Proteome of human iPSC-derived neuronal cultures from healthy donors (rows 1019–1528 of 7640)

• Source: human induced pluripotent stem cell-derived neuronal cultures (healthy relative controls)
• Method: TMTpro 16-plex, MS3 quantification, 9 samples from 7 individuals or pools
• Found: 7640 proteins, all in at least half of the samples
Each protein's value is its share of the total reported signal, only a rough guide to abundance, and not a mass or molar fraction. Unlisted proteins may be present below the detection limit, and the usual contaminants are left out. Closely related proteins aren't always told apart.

rank,gene,protein name,share (ppm)
1019,CROCC,Rootletin,270
1020,ARPC1A,Actin-related protein 2/3 complex subunit 1A,270
1021,ERLIN2,Erlin-2,270
1022,ASH2L,Set1/Ash2 histone methyltransferase complex subunit ASH2,270
1023,ABR,Active breakpoint cluster region-related protein,270
1024,C2CD5,C2 domain-containing protein 5,270
1025,GTPBP4,GTP-binding protein 4,270
1026,CSNK1A1,Casein kinase I isoform alpha,260
1027,SRSF11,Serine/arginine-rich splicing factor 11,260
1028,TMEM43,Transmembrane protein 43,260
1029,VRK1,Serine/threonine-protein kinase VRK1,260
1030,NUP155,Nuclear pore complex protein Nup155,260
1031,SEC13,Protein SEC13 homolog,260
1032,UBE3A,Ubiquitin-protein ligase E3A,260
1033,NDUFA9,"NADH dehydrogenase [ubiquinone] 1 alpha subcomplex subunit 9, mitochondrial",260
1034,RNF214,RING finger protein 214,260
1035,U2SURP,U2 snRNP-associated SURP motif-containing protein,260
1036,MAP7D1,MAP7 domain-containing protein 1,260
1037,PCBP1,Poly(rC)-binding protein 1,260
1038,APP,Amyloid-beta precursor protein,260
1039,ACTN1,Alpha-actinin-1,260
1040,RAB18,Ras-related protein Rab-18,260
1041,CYCS,Cytochrome c,260
1042,ZMYM3,Zinc finger MYM-type protein 3,260
1043,EIF2S3,Eukaryotic translation initiation factor 2 subunit 3,260
1044,CYRIB,CYFIP-related Rac1 interactor B,260
1045,VDAC3,Non-selective voltage-gated ion channel VDAC3,260
1046,PFDN2,Prefoldin subunit 2,260
1047,ZNF618,Zinc finger protein 618,260
1048,LIMA1,LIM domain and actin-binding protein 1,260
1049,STT3A,Dolichyl-diphosphooligosaccharide--protein glycosyltransferase subunit STT3A,260
1050,CPNE3,Copine-3,260
1051,GSPT1,Eukaryotic peptide chain release factor GTP-binding subunit ERF3A,260
1052,NCAPD2,Condensin complex subunit 1,260
1053,PRPF4,U4/U6 small nuclear ribonucleoprotein Prp4,260
1054,SFXN1,Sideroflexin-1,260
1055,GEMIN5,Gem-associated protein 5,260
1056,CHD3,Chromodomain-helicase-DNA-binding protein 3,260
1057,TCEA1,Transcription elongation factor A protein 1,260
1058,MCM7,DNA replication licensing factor MCM7,260
1059,NUP160,Nuclear pore complex protein Nup160,260
1060,SAFB2,Scaffold attachment factor B2,260
1061,NLN,"Neurolysin, mitochondrial",260
1062,VANGL2,Vang-like protein 2,260
1063,CHD2,Chromodomain-helicase-DNA-binding protein 2,260
1064,PCYOX1,Prenylcysteine oxidase 1,260
1065,PPP1R10,Serine/threonine-protein phosphatase 1 regulatory subunit 10,260
1066,MAT2B,Methionine adenosyltransferase 2 subunit beta,260
1067,USP39,Ubiquitin carboxyl-terminal hydrolase 39,260
1068,BCR,Breakpoint cluster region protein,260
1069,PPP2R5D,Serine/threonine-protein phosphatase 2A 56 kDa regulatory subunit delta isoform,260
1070,AHNAK,Neuroblast differentiation-associated protein AHNAK,260
1071,RPL9,Large ribosomal subunit protein uL6,260
1072,RPL17,Large ribosomal subunit protein uL22,260
1073,RPL10,Large ribosomal subunit protein uL16,260
1074,RPRD2,Regulation of nuclear pre-mRNA domain-containing protein 2,260
1075,AK2,"Adenylate kinase 2, mitochondrial",260
1076,LARP7,La-related protein 7,260
1077,ALDH4A1,"Delta-1-pyrroline-5-carboxylate dehydrogenase, mitochondrial",250
1078,STAT5B,Signal transducer and activator of transcription 5B,250
1079,NOVA2,RNA-binding protein Nova-2,250
1080,ATXN2,Ataxin-2,250
1081,UMPS,Uridine 5'-monophosphate synthase,250
1082,NPLOC4,Nuclear protein localization protein 4 homolog,250
1083,VAT1L,Synaptic vesicle membrane protein VAT-1 homolog-like,250
1084,EIF2S2,Eukaryotic translation initiation factor 2 subunit 2,250
1085,PYGL,"Glycogen phosphorylase, liver form",250
1086,CSNK2A1,Casein kinase II subunit alpha,250
1087,WBP11,WW domain-binding protein 11,250
1088,KIF1A,Kinesin-like protein KIF1A,250
1089,LRPAP1,Alpha-2-macroglobulin receptor-associated protein,250
1090,PCMT1,Protein-L-isoaspartate(D-aspartate) O-methyltransferase,250
1091,NDUFS3,"NADH dehydrogenase [ubiquinone] iron-sulfur protein 3, mitochondrial",250
1092,EXOC7,Exocyst complex component 7,250
1093,ZC3H18,Zinc finger CCCH domain-containing protein 18,250
1094,PTBP1,Polypyrimidine tract-binding protein 1,250
1095,CARM1,Histone-arginine methyltransferase CARM1,250
1096,ACAT1,"Acetyl-CoA acetyltransferase, mitochondrial",250
1097,NMT1,Glycylpeptide N-tetradecanoyltransferase 1,250
1098,MPRIP,Myosin phosphatase Rho-interacting protein,250
1099,ATP6V1B2,"V-type proton ATPase subunit B, brain isoform",250
1100,ATM,Serine-protein kinase ATM,250
1101,EEF1B2,Elongation factor 1-beta,250
1102,PITPNB,Phosphatidylinositol transfer protein beta isoform,250
1103,TRIM33,E3 ubiquitin-protein ligase TRIM33,250
1104,PTK7,Inactive tyrosine-protein kinase 7,250
1105,BRD4,Bromodomain-containing protein 4,250
1106,S100A13,Protein S100-A13,250
1107,OXSR1,Serine/threonine-protein kinase OSR1,250
1108,SCAF4,SR-related and CTD-associated factor 4,250
1109,AP3B2,AP-3 complex subunit beta-2,250
1110,PCNP,PEST proteolytic signal-containing nuclear protein,250
1111,RAD21,Double-strand-break repair protein rad21 homolog,250
1112,SNX2,Sorting nexin-2,250
1113,DNAJB1,DnaJ homolog subfamily B member 1,250
1114,GAPVD1,GTPase-activating protein and VPS9 domain-containing protein 1,250
1115,SYNE1,Nesprin-1,250
1116,FUS,RNA-binding protein FUS,250
1117,ZMYM4,Zinc finger MYM-type protein 4,250
1118,SMARCA1,SWI/SNF-related matrix-associated actin-dependent regulator of chromatin subfamily A member 1,250
1119,G3BP1,Ras GTPase-activating protein-binding protein 1,250
1120,ZFHX3,Zinc finger homeobox protein 3,250
1121,ZNF292,Zinc finger protein 292,250
1122,FAT4,Protocadherin Fat 4,250
1123,ENAH,Protein enabled homolog,250
1124,PHF3,PHD finger protein 3,250
1125,LRRC57,Leucine-rich repeat-containing protein 57,250
1126,PLXNA1,Plexin-A1,250
1127,MAGED1,Melanoma-associated antigen D1,250
1128,RPS24,Small ribosomal subunit protein eS24,250
1129,TIMM44,Mitochondrial import inner membrane translocase subunit TIM44,250
1130,PPP4R3A,Serine/threonine-protein phosphatase 4 regulatory subunit 3A,250
1131,RNPEP,Aminopeptidase B,250
1132,ITGAV,Integrin alpha-V,250
1133,PBDC1,Protein PBDC1,250
1134,ZFHX4,Zinc finger homeobox protein 4,250
1135,EIF4B,Eukaryotic translation initiation factor 4B,250
1136,SUCLG2,"Succinate--CoA ligase [GDP-forming] subunit beta, mitochondrial",250
1137,DNM1,Dynamin-1,250
1138,VAPB,Vesicle-associated membrane protein-associated protein B/C,250
1139,STAG2,Cohesin subunit SA-2,250
1140,DNAJC11,DnaJ homolog subfamily C member 11,250
1141,AK1,Adenylate kinase isoenzyme 1,250
1142,COPS5,COP9 signalosome complex subunit 5,250
1143,PPME1,Protein phosphatase methylesterase 1,250
1144,NXF1,Nuclear RNA export factor 1,250
1145,EWSR1,RNA-binding protein EWS,250
1146,DDOST,Dolichyl-diphosphooligosaccharide--protein glycosyltransferase 48 kDa subunit,250
1147,NOP2,28S rRNA (cytosine(4447)-C(5))-methyltransferase,250
1148,PPP1R21,Protein phosphatase 1 regulatory subunit 21,240
1149,SOD2,"Superoxide dismutase [Mn], mitochondrial",240
1150,PTPRF,Receptor-type tyrosine-protein phosphatase F,240
1151,MYO9B,Unconventional myosin-IXb,240
1152,TUBGCP2,Gamma-tubulin complex component 2,240
1153,GALNT2,Polypeptide N-acetylgalactosaminyltransferase 2,240
1154,PSMA5,Proteasome subunit alpha type-5,240
1155,CDC42,Cell division control protein 42 homolog,240
1156,CAB39,Calcium-binding protein 39,240
1157,ROCK1,Rho-associated protein kinase 1,240
1158,YBX1,Y-box-binding protein 1,240
1159,RPS4X,"Small ribosomal subunit protein eS4, X isoform",240
1160,CLIP1,CAP-Gly domain-containing linker protein 1,240
1161,MAPRE2,Microtubule-associated protein RP/EB family member 2,240
1162,CYFIP2,Cytoplasmic FMR1-interacting protein 2,240
1163,PACS1,Phosphofurin acidic cluster sorting protein 1,240
1164,TAOK1,Serine/threonine-protein kinase TAO1,240
1165,PPAT,Amidophosphoribosyltransferase,240
1166,SKIC8,Superkiller complex protein 8,240
1167,SUCLG1,"Succinate--CoA ligase [ADP/GDP-forming] subunit alpha, mitochondrial",240
1168,TXLNA,Alpha-taxilin,240
1169,FLOT2,Flotillin-2,240
1170,ATP13A1,Endoplasmic reticulum transmembrane helix translocase,240
1171,NDUFA10,"NADH dehydrogenase [ubiquinone] 1 alpha subcomplex subunit 10, mitochondrial",240
1172,PPA2,"Inorganic pyrophosphatase 2, mitochondrial",240
1173,CAMK2D,Calcium/calmodulin-dependent protein kinase type II subunit delta,240
1174,ETFA,"Electron transfer flavoprotein subunit alpha, mitochondrial",240
1175,EHD1,EH domain-containing protein 1,240
1176,TXNRD1,"Thioredoxin reductase 1, cytoplasmic",240
1177,CHORDC1,Cysteine and histidine-rich domain-containing protein 1,240
1178,OTUB1,Ubiquitin thioesterase OTUB1,240
1179,PPFIA3,Liprin-alpha-3,240
1180,MANF,Mesencephalic astrocyte-derived neurotrophic factor,240
1181,FAM98B,Protein FAM98B,240
1182,IDE,Insulin-degrading enzyme,240
1183,USP24,Ubiquitin carboxyl-terminal hydrolase 24,240
1184,VCPIP1,Deubiquitinating protein VCPIP1,240
1185,NELFB,Negative elongation factor B,240
1186,SACM1L,Phosphatidylinositol-3-phosphatase SAC1,240
1187,CTNNBL1,Beta-catenin-like protein 1,240
1188,DDAH1,"N(G),N(G)-dimethylarginine dimethylaminohydrolase 1",240
1189,TBC1D15,TBC1 domain family member 15,240
1190,BTAF1,TATA-binding protein-associated factor 172,240
1191,DCLK2,Serine/threonine-protein kinase DCLK2,240
1192,SRSF9,Serine/arginine-rich splicing factor 9,240
1193,CRAT,Carnitine O-acetyltransferase,240
1194,GOLGA3,Golgin subfamily A member 3,240
1195,GNA13,Guanine nucleotide-binding protein subunit alpha-13,240
1196,DNAJC9,DnaJ homolog subfamily C member 9,240
1197,EHMT2,Histone-lysine N-methyltransferase EHMT2,240
1198,EXOC2,Exocyst complex component 2,240
1199,MPST,3-mercaptopyruvate sulfurtransferase,240
1200,PAFAH1B3,Platelet-activating factor acetylhydrolase IB subunit alpha1,240
1201,DBNL,Drebrin-like protein,240
1202,ATP2B4,Plasma membrane calcium-transporting ATPase 4,240
1203,CYB5R3,NADH-cytochrome b5 reductase 3,240
1204,PSME3,Proteasome activator complex subunit 3,240
1205,GET3,ATPase GET3,240
1206,FKBP3,Peptidyl-prolyl cis-trans isomerase FKBP3,240
1207,THOP1,Thimet oligopeptidase,240
1208,ELAVL1,ELAV-like protein 1,240
1209,SLC3A2,Amino acid transporter heavy chain SLC3A2,240
1210,DNAJB11,DnaJ homolog subfamily B member 11,240
1211,CACNA2D2,Voltage-dependent calcium channel subunit alpha-2/delta-2,240
1212,SVIL,Supervillin,240
1213,PPM1A,Protein phosphatase 1A,240
1214,TBCA,Tubulin-specific chaperone A,240
1215,RASA1,Ras GTPase-activating protein 1,240
1216,SSBP1,"Single-stranded DNA-binding protein, mitochondrial",240
1217,PTGES3,Prostaglandin E synthase 3,230
1218,XPOT,Exportin-T,230
1219,ATP6V1E1,V-type proton ATPase subunit E 1,230
1220,MAP2K2,Dual specificity mitogen-activated protein kinase kinase 2,230
1221,PSMA4,Proteasome subunit alpha type-4,230
1222,CENPV,Centromere protein V,230
1223,PSMD8,26S proteasome non-ATPase regulatory subunit 8,230
1224,GTF3C4,General transcription factor 3C polypeptide 4,230
1225,ALDH6A1,"Methylmalonate-semialdehyde/malonate-semialdehyde dehydrogenase [acylating], mitochondrial",230
1226,AQR,RNA helicase aquarius,230
1227,DDX24,ATP-dependent RNA helicase DDX24,230
1228,SELENOH,Selenoprotein H,230
1229,MDN1,Midasin,230
1230,GSTA4,Glutathione S-transferase A4,230
1231,CPT2,"Carnitine O-palmitoyltransferase 2, mitochondrial",230
1232,TARDBP,TAR DNA-binding protein 43,230
1233,IDI1,Isopentenyl-diphosphate Delta-isomerase 1,230
1234,PSMB2,Proteasome subunit beta type-2,230
1235,RPL8,Large ribosomal subunit protein uL2,230
1236,SNRPA1,U2 small nuclear ribonucleoprotein A',230
1237,GSR,"Glutathione reductase, mitochondrial",230
1238,PGM3,Phosphoacetylglucosamine mutase,230
1239,RFC5,Replication factor C subunit 5,230
1240,XAB2,Pre-mRNA-splicing factor SYF1,230
1241,SAP18,Histone deacetylase complex subunit SAP18,230
1242,ATP5PB,"ATP synthase peripheral stalk subunit b, mitochondrial",230
1243,DNMT3A,DNA (cytosine-5)-methyltransferase 3A,230
1244,TFRC,Transferrin receptor protein 1,230
1245,EHMT1,Histone-lysine N-methyltransferase EHMT1,230
1246,CLINT1,Clathrin interactor 1,230
1247,SNRPB,Small nuclear ribonucleoprotein-associated proteins B and B',230
1248,EDF1,Endothelial differentiation-related factor 1,230
1249,SH3BGRL,Adapter SH3BGRL,230
1250,TSNAX,Translin-associated protein X,230
1251,COPG1,Coatomer subunit gamma-1,230
1252,NIT2,Omega-amidase NIT2,230
1253,RPN2,Dolichyl-diphosphooligosaccharide--protein glycosyltransferase subunit 2,230
1254,PGLS,6-phosphogluconolactonase,230
1255,RCC1,Regulator of chromosome condensation,230
1256,NME1,Nucleoside diphosphate kinase A,230
1257,CDK5RAP3,CDK5 regulatory subunit-associated protein 3,230
1258,RANBP6,Ran-binding protein 6,230
1259,SHMT2,"Serine hydroxymethyltransferase, mitochondrial",230
1260,SRI,Sorcin,230
1261,CPSF7,Cleavage and polyadenylation specificity factor subunit 7,230
1262,H2AZ2,Histone H2A.V,230
1263,ASNS,Asparagine synthetase [glutamine-hydrolyzing],230
1264,GSTO1,Glutathione S-transferase omega-1,230
1265,RPL14,Large ribosomal subunit protein eL14,230
1266,SNX1,Sorting nexin-1,230
1267,SH3BP4,SH3 domain-binding protein 4,230
1268,EXOC8,Exocyst complex component 8,230
1269,BCAS2,Pre-mRNA-splicing factor SPF27,230
1270,AGFG1,Arf-GAP domain and FG repeat-containing protein 1,230
1271,CACYBP,Calcyclin-binding protein,230
1272,GRB2,Growth factor receptor-bound protein 2,230
1273,RPL18,Large ribosomal subunit protein eL18,230
1274,DCTN3,Dynactin subunit 3,230
1275,RBM17,Splicing factor 45,230
1276,METTL3,N(6)-adenosine-methyltransferase catalytic subunit METTL3,230
1277,CIAPIN1,Anamorsin,230
1278,GSTM2,Glutathione S-transferase Mu 2,230
1279,GDPD1,Lysophospholipase D GDPD1,230
1280,RPL13,Large ribosomal subunit protein eL13,230
1281,TPT1,Translationally-controlled tumor protein,230
1282,BIRC6,Dual E2 ubiquitin-conjugating enzyme/E3 ubiquitin-protein ligase BIRC6,220
1283,HSPA12A,Heat shock 70 kDa protein 12A,220
1284,CPSF2,Cleavage and polyadenylation specificity factor subunit 2,220
1285,UBE2I,SUMO-conjugating enzyme UBC9,220
1286,INPPL1,"Phosphatidylinositol 3,4,5-trisphosphate 5-phosphatase 2",220
1287,USP48,Ubiquitin carboxyl-terminal hydrolase 48,220
1288,FTSJ3,pre-rRNA 2'-O-ribose RNA methyltransferase FTSJ3,220
1289,RPL12,Large ribosomal subunit protein uL11,220
1290,NUP88,Nuclear pore complex protein Nup88,220
1291,AHSA1,Activator of 90 kDa heat shock protein ATPase homolog 1,220
1292,KMT2A,Histone-lysine N-methyltransferase 2A,220
1293,VPS33B,Vacuolar protein sorting-associated protein 33B,220
1294,AASDHPPT,L-aminoadipate-semialdehyde dehydrogenase-phosphopantetheinyl transferase,220
1295,SUB1,Activated RNA polymerase II transcriptional coactivator p15,220
1296,CTR9,RNA polymerase-associated protein CTR9 homolog,220
1297,TMX1,Thioredoxin-related transmembrane protein 1,220
1298,PPM1B,Protein phosphatase 1B,220
1299,PREPL,Prolyl endopeptidase-like,220
1300,ATP5PO,"ATP synthase peripheral stalk subunit OSCP, mitochondrial",220
1301,AKR7A2,Aflatoxin B1 aldehyde reductase member 2,220
1302,KIF4A,Chromosome-associated kinesin KIF4A,220
1303,ARID2,AT-rich interactive domain-containing protein 2,220
1304,RIC8A,Chaperone Ric-8A,220
1305,C1QBP,"Complement component 1 Q subcomponent-binding protein, mitochondrial",220
1306,CACNA2D1,Voltage-dependent calcium channel subunit alpha-2/delta-1,220
1307,EIF4G3,Eukaryotic translation initiation factor 4 gamma 3,220
1308,NUP50,Nuclear pore complex protein Nup50,220
1309,RBM22,Pre-mRNA-splicing factor RBM22,220
1310,NUDCD1,NudC domain-containing protein 1,220
1311,FKBP10,Peptidyl-prolyl cis-trans isomerase FKBP10,220
1312,SYT1,Synaptotagmin-1,220
1313,MOXD1,DBH-like monooxygenase protein 1,220
1314,ELP1,Elongator complex protein 1,220
1315,RPS23,Small ribosomal subunit protein uS12,220
1316,TIPRL,TIP41-like protein,220
1317,EML1,Echinoderm microtubule-associated protein-like 1,220
1318,NUCKS1,Nuclear ubiquitous casein and cyclin-dependent kinase substrate 1,220
1319,PPP1R7,Protein phosphatase 1 regulatory subunit 7,220
1320,ARPC3,Actin-related protein 2/3 complex subunit 3,220
1321,DCAF1,DDB1- and CUL4-associated factor 1,220
1322,PCCB,"Propionyl-CoA carboxylase beta chain, mitochondrial",220
1323,SMS,Spermine synthase,220
1324,NOVA1,RNA-binding protein Nova-1,220
1325,SYNRG,Synergin gamma,220
1326,LMAN1,Protein ERGIC-53,220
1327,SNW1,SNW domain-containing protein 1,220
1328,PUM3,Pumilio homolog 3,220
1329,HNRNPF,Heterogeneous nuclear ribonucleoprotein F,220
1330,ILKAP,Integrin-linked kinase-associated serine/threonine phosphatase 2C,220
1331,CHMP4B,Charged multivesicular body protein 4b,220
1332,RPS6KA3,Ribosomal protein S6 kinase alpha-3,220
1333,CNOT3,CCR4-NOT transcription complex subunit 3,220
1334,CLIC1,Chloride intracellular channel protein 1,210
1335,DNAJC8,DnaJ homolog subfamily C member 8,210
1336,MFN2,Mitofusin-2,210
1337,INTS1,Integrator complex subunit 1,210
1338,BPHL,Serine hydrolase BPHL,210
1339,SMARCAD1,SWI/SNF-related matrix-associated actin-dependent regulator of chromatin subfamily A containing DEAD/H box 1,210
1340,MAP2K6,Dual specificity mitogen-activated protein kinase kinase 6,210
1341,EHBP1,EH domain-binding protein 1,210
1342,NOC2L,Nucleolar complex protein 2 homolog,210
1343,MOGS,Mannosyl-oligosaccharide glucosidase,210
1344,PHPT1,14 kDa phosphohistidine phosphatase,210
1345,PPWD1,Peptidylprolyl isomerase domain and WD repeat-containing protein 1,210
1346,DLST,"Dihydrolipoyllysine-residue succinyltransferase component of 2-oxoglutarate dehydrogenase complex, mitochondrial",210
1347,CMBL,Carboxymethylenebutenolidase homolog,210
1348,THOC1,THO complex subunit 1,210
1349,SF1,Splicing factor 1,210
1350,PIN4,Peptidyl-prolyl cis-trans isomerase NIMA-interacting 4,210
1351,CAST,Calpastatin,210
1352,GLYR1,Cytokine-like nuclear factor N-PAC,210
1353,ASMTL,Probable bifunctional dTTP/UTP pyrophosphatase/methyltransferase protein,210
1354,TPM4,Tropomyosin alpha-4 chain,210
1355,ACAD9,"Complex I assembly factor ACAD9, mitochondrial",210
1356,STK4,Serine/threonine-protein kinase 4,210
1357,JPT2,Jupiter microtubule associated homolog 2,210
1358,SEC23A,Protein transport protein Sec23A,210
1359,ACOT7,Cytosolic acyl coenzyme A thioester hydrolase,210
1360,FMR1,Fragile X messenger ribonucleoprotein 1,210
1361,HOOK3,Protein Hook homolog 3,210
1362,EIF4E,Eukaryotic translation initiation factor 4E,210
1363,PLEKHA5,Pleckstrin homology domain-containing family A member 5,210
1364,PDCD4,Programmed cell death protein 4,210
1365,RPL38,Large ribosomal subunit protein eL38,210
1366,SEC23B,Protein transport protein Sec23B,210
1367,EFL1,Elongation factor-like GTPase 1,210
1368,STT3B,Dolichyl-diphosphooligosaccharide--protein glycosyltransferase subunit STT3B,210
1369,MID1,E3 ubiquitin-protein ligase Midline-1,210
1370,STOML2,"Stomatin-like protein 2, mitochondrial",210
1371,ELAVL3,ELAV-like protein 3,210
1372,DIS3L2,DIS3-like exonuclease 2,210
1373,CAMKV,CaM kinase-like vesicle-associated protein,210
1374,ERO1A,ERO1-like protein alpha,210
1375,FSD1L,FSD1-like protein,210
1376,SRRM1,Serine/arginine repetitive matrix protein 1,210
1377,FABP5,Fatty acid-binding protein 5,210
1378,GYS1,"Glycogen [starch] synthase, muscle",210
1379,NAPB,Beta-soluble NSF attachment protein,210
1380,PAF1,RNA polymerase II-associated factor 1 homolog,210
1381,CCDC93,Coiled-coil domain-containing protein 93,210
1382,CARHSP1,Calcium-regulated heat-stable protein 1,210
1383,ENY2,Transcription and mRNA export factor ENY2,210
1384,GPS1,COP9 signalosome complex subunit 1,210
1385,ATL1,Atlastin-1,210
1386,GRHPR,Glyoxylate reductase/hydroxypyruvate reductase,210
1387,CCDC25,Coiled-coil domain-containing protein 25,210
1388,DTYMK,Thymidylate kinase,210
1389,CPSF6,Cleavage and polyadenylation specificity factor subunit 6,210
1390,LSAMP,Limbic system-associated membrane protein,210
1391,DDX41,Probable ATP-dependent RNA helicase DDX41,210
1392,PSME4,Proteasome activator complex subunit 4,210
1393,NCOR1,Nuclear receptor corepressor 1,210
1394,COX5B,"Cytochrome c oxidase subunit 5B, mitochondrial",210
1395,GSTM3,Glutathione S-transferase Mu 3,210
1396,ZNF318,Zinc finger protein 318,210
1397,CHN1,N-chimaerin,210
1398,ECH1,"Delta(3,5)-Delta(2,4)-dienoyl-CoA isomerase, mitochondrial",210
1399,UNC13B,Protein unc-13 homolog B,210
1400,HSD17B12,Very-long-chain 3-oxoacyl-CoA reductase,210
1401,FAM114A2,Protein FAM114A2,210
1402,PIK3C2B,Phosphatidylinositol 4-phosphate 3-kinase C2 domain-containing subunit beta,210
1403,RPL35A,Large ribosomal subunit protein eL33,210
1404,TRIM24,Transcription intermediary factor 1-alpha,210
1405,PSMB5,Proteasome subunit beta type-5,200
1406,PTPA,Serine/threonine-protein phosphatase 2A activator,200
1407,ZW10,Centromere/kinetochore protein zw10 homolog,200
1408,PACSIN2,Protein kinase C and casein kinase substrate in neurons protein 2,200
1409,AARSD1,Alanyl-tRNA editing protein Aarsd1,200
1410,ARVCF,Splicing regulator ARVCF,200
1411,LZTFL1,Leucine zipper transcription factor-like protein 1,200
1412,SRGAP2,SLIT-ROBO Rho GTPase-activating protein 2,200
1413,NUDT21,Cleavage and polyadenylation specificity factor subunit 5,200
1414,MAPK8IP3,C-Jun-amino-terminal kinase-interacting protein 3,200
1415,RBM15,RNA-binding protein 15,200
1416,YWHAB,14-3-3 protein beta/alpha,200
1417,HM13,Signal peptide peptidase,200
1418,RPL21,Large ribosomal subunit protein eL21,200
1419,ACSL3,Fatty acid CoA ligase Acsl3,200
1420,PDCD5,Programmed cell death protein 5,200
1421,DCTN4,Dynactin subunit 4,200
1422,CRABP2,Cellular retinoic acid-binding protein 2,200
1423,STK39,STE20/SPS1-related proline-alanine-rich protein kinase,200
1424,VIRMA,Protein virilizer homolog,200
1425,CRNKL1,Crooked neck-like protein 1,200
1426,UQCRC1,"Cytochrome b-c1 complex subunit 1, mitochondrial",200
1427,MAP1S,Microtubule-associated protein 1S,200
1428,UBE2N,Ubiquitin-conjugating enzyme E2 N,200
1429,EIF2A,Eukaryotic translation initiation factor 2A,200
1430,QKI,KH domain-containing RNA-binding protein QKI,200
1431,CORO1B,Coronin-1B,200
1432,MAD1L1,Mitotic spindle assembly checkpoint protein MAD1,200
1433,CZIB,CXXC motif containing zinc binding protein,200
1434,RPL31,Large ribosomal subunit protein eL31,200
1435,PPIG,Peptidyl-prolyl cis-trans isomerase G,200
1436,IDH3A,"Isocitrate dehydrogenase [NAD] subunit alpha, mitochondrial",200
1437,PMPCB,Mitochondrial-processing peptidase subunit beta,200
1438,BTF3,Transcription factor BTF3,200
1439,EPB41L1,Band 4.1-like protein 1,200
1440,MRE11,Double-strand break repair protein MRE11,200
1441,H2AX,Histone H2AX,200
1442,CNTFR,Ciliary neurotrophic factor receptor subunit alpha,200
1443,RPS25,Small ribosomal subunit protein eS25,200
1444,WASHC4,WASH complex subunit 4,200
1445,NDUFA4,Cytochrome c oxidase subunit NDUFA4,200
1446,GDAP1,Ganglioside-induced differentiation-associated protein 1,200
1447,UBE2M,NEDD8-conjugating enzyme Ubc12,200
1448,DDX3X,ATP-dependent RNA helicase DDX3X,200
1449,TTLL12,Tubulin--tyrosine ligase-like protein 12,200
1450,ABHD10,"Palmitoyl-protein thioesterase ABHD10, mitochondrial",200
1451,RB1,Retinoblastoma-associated protein,200
1452,PAFAH1B2,Platelet-activating factor acetylhydrolase IB subunit alpha2,200
1453,RPL11,Large ribosomal subunit protein uL5,200
1454,PAIP1,Polyadenylate-binding protein-interacting protein 1,200
1455,EIF2AK2,"Interferon-induced, double-stranded RNA-activated protein kinase",200
1456,AGK,"Acylglycerol kinase, mitochondrial",200
1457,LYAR,Cell growth-regulating nucleolar protein,200
1458,ARHGEF12,Rho guanine nucleotide exchange factor 12,200
1459,DNM2,Dynamin-2,200
1460,SLIT1,Slit homolog 1 protein,200
1461,VPS29,Vacuolar protein sorting-associated protein 29,200
1462,ARPC4,Actin-related protein 2/3 complex subunit 4,200
1463,BAG6,Large proline-rich protein BAG6,200
1464,NUP62,Nuclear pore glycoprotein p62,200
1465,SARNP,SAP domain-containing ribonucleoprotein,200
1466,CA2,Carbonic anhydrase 2,200
1467,CAPN2,Calpain-2 catalytic subunit,200
1468,GBE1,"1,4-alpha-glucan-branching enzyme",200
1469,FEN1,Flap endonuclease 1,200
1470,PLXNB1,Plexin-B1,200
1471,KIF1B,Kinesin-like protein KIF1B,200
1472,BCAT1,"Branched-chain-amino-acid aminotransferase, cytosolic",200
1473,CRK,Adapter molecule crk,200
1474,SLC25A1,"Tricarboxylate transport protein, mitochondrial",200
1475,GABARAPL2,Gamma-aminobutyric acid receptor-associated protein-like 2,200
1476,AGO1,Protein argonaute-1,200
1477,SEC22B,Vesicle-trafficking protein SEC22b,200
1478,WDR47,WD repeat-containing protein 47,200
1479,GPX4,Phospholipid hydroperoxide glutathione peroxidase GPX4,200
1480,CBX3,Chromobox protein homolog 3,200
1481,COPS6,COP9 signalosome complex subunit 6,200
1482,LPCAT1,Lysophosphatidylcholine acyltransferase 1,200
1483,INPP5F,Phosphatidylinositide phosphatase SAC2,200
1484,GPKOW,G-patch domain and KOW motifs-containing protein,200
1485,AKAP8L,A-kinase anchor protein 8-like,200
1486,ATP5MG,"ATP synthase F(0) complex subunit g, mitochondrial",200
1487,CLTA,Clathrin light chain A,200
1488,RPL34,Large ribosomal subunit protein eL34,200
1489,VPS26A,Vacuolar protein sorting-associated protein 26A,200
1490,MON2,Protein MON2 homolog,200
1491,TBC1D24,TBC1 domain family member 24,190
1492,PPP1R9B,Neurabin-2,190
1493,TACC2,Transforming acidic coiled-coil-containing protein 2,190
1494,ARID1B,AT-rich interactive domain-containing protein 1B,190
1495,BSG,Basigin,190
1496,RHEB,GTP-binding protein Rheb,190
1497,HDAC2,Histone deacetylase 2,190
1498,EPB41L5,Band 4.1-like protein 5,190
1499,G3BP2,Ras GTPase-activating protein-binding protein 2,190
1500,CBX1,Chromobox protein homolog 1,190
1501,NSD3,Histone-lysine N-methyltransferase NSD3,190
1502,NUP188,Nucleoporin NUP188,190
1503,RPS5,Small ribosomal subunit protein uS7,190
1504,COX4I1,"Cytochrome c oxidase subunit 4 isoform 1, mitochondrial",190
1505,ASAH1,Acid ceramidase,190
1506,UCHL5,Ubiquitin carboxyl-terminal hydrolase isozyme L5,190
1507,SREK1,Splicing regulatory glutamine/lysine-rich protein 1,190
1508,SCAF8,SR-related and CTD-associated factor 8,190
1509,TOMM40,Mitochondrial import receptor subunit TOM40 homolog,190
1510,ZC3H4,Zinc finger CCCH domain-containing protein 4,190
1511,ATAD2B,ATPase family AAA domain-containing protein 2B,190
1512,ANKMY2,Ankyrin repeat and MYND domain-containing protein 2,190
1513,PEA15,Astrocytic phosphoprotein PEA-15,190
1514,MYL6B,Myosin light chain 6B,190
1515,NDUFS2,"NADH dehydrogenase [ubiquinone] iron-sulfur protein 2, mitochondrial",190
1516,GSS,Glutathione synthetase,190
1517,CCDC6,Coiled-coil domain-containing protein 6,190
1518,TEX10,Testis-expressed protein 10,190
1519,PAK1,Serine/threonine-protein kinase PAK 1,190
1520,SH3GL1,Endophilin-A2,190
1521,GNL1,Guanine nucleotide-binding protein-like 1,190
1522,PTPN12,Tyrosine-protein phosphatase non-receptor type 12,190
1523,ARHGEF7,Rho guanine nucleotide exchange factor 7,190
1524,OPTN,Optineurin,190
1525,RPRD1B,Regulation of nuclear pre-mRNA domain-containing protein 1B,190
1526,TMOD3,Tropomodulin-3,190
1527,ATP9A,Probable phospholipid-transporting ATPase IIA,190
1528,RRP1B,Ribosomal RNA processing protein 1 homolog B,190